## UDP-glucose 4-epimerase (Gale), Rattus norvegicus [P18645]

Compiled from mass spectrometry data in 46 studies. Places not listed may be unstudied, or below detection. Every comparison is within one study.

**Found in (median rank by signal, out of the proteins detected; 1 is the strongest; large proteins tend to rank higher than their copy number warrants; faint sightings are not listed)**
colon — rank 490 of 1800 (1 study)
PC12 cells — rank 850 of 3600 (3 studies, 730 to 1800)
submandibular gland — rank 1000 of 4700 (1 study)
RCS cells — rank 880 of 3400 (1 study)
cardiac fibroblasts — rank 860 of 2800 (1 study)
cultured neuronal cells — rank 1500 of 6300 (1 study)
prostate — rank 1200 of 3900 (1 study)
C6 cells — rank 760 of 1300 (1 study)
thymus — rank 1400 of 3800 (1 study)
cardiomyocytes — rank 1400 of 3000 (1 study)
liver — rank 1600 of 3700 (7 studies, 1300 to 2300)
spinal cord — rank 2000 of 5500 (4 studies, 1600 to 4200)
lung — rank 2500 of 7600 (2 studies)
lateral septum — rank 1900 of 3800 (1 study)
astrocytes — rank 1900 of 3700 (1 study)
medial prefrontal cortex — rank 2300 of 4500 (1 study)
bone marrow mesenchymal stromal cells — rank 3000 of 7300 (1 study)
INS-1 832/13 cells — rank 2100 of 3200 (1 study)
INS-1E cells — rank 3700 of 10000 (1 study)
cerebellar white matter — rank 2700 of 4900 (1 study)
NR8383 cells — rank 3100 of 6000 (1 study)
hippocampus — rank 3600 of 8000 (3 studies, 3600 to 4500)
neurointermediate lobe of pituitary — rank 3500 of 7000 (1 study)
primitive heart tube — rank 3500 of 7100 (1 study)
heart primordium — rank 3700 of 7200 (1 study)
cerebellum molecular layer — rank 3200 of 5100 (1 study)
frontal cortex — rank 3400 of 5800 (2 studies, 2800 to 4100)
trigeminal ganglion — rank 3300 of 4800 (1 study)
kidney — rank 4200 of 7600 (2 studies, 3300 to 5200)
nucleus accumbens — rank 3800 of 5900 (2 studies, 3000 to 4600)
kidney tubules — rank 4000 of 5900 (1 study)
glomerulus — rank 4300 of 6200 (1 study)

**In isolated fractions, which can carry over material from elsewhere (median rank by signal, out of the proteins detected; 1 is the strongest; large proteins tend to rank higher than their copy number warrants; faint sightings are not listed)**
INS-1E cells, cytoplasm — rank 1800 of 6800 (1 study)

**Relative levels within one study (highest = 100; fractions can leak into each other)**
fractions of INS-1E cells: cytoplasm 100, whole 38

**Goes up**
angiotumoroid (tumor cells plus microvascular fragments) vs microvascular fragment spheroid — angiotumoroids of primary rat breast tumor cells co-cultured with adipose-derived microvascular fragments in low-attachment culture vs spheroids of rat adipose-derived microvascular fragments grown in low-attachment culture — 1.7-fold (n=4)
TNBS-induced ulcerative colitis vs untreated control — colon tissue of rats — 1.8-fold (n=3)
pregnancy (day 18 of gestation) vs non-pregnant — liver of adult female Wistar rats — 1.8-fold (n=7)
Tbx18 transduction vs GFP transduction — neonatal rat ventricular myocytes in culture — 1.5-fold (n=5)

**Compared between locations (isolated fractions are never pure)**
cardiac fibroblasts vs cardiomyocytes — Rattus norvegicus — 2.3-fold higher (n=3)
cytoplasm vs total lysate — Rattus norvegicus INS-1E cells — 2.1-fold higher (n=3)
membrane fraction vs total lysate — Rattus norvegicus INS-1E cells — quantified only in total (n=3)
nucleus vs total lysate — Rattus norvegicus INS-1E cells — quantified only in total (n=3)
lung vs kidney — Rattus norvegicus — 2-fold higher (n=4)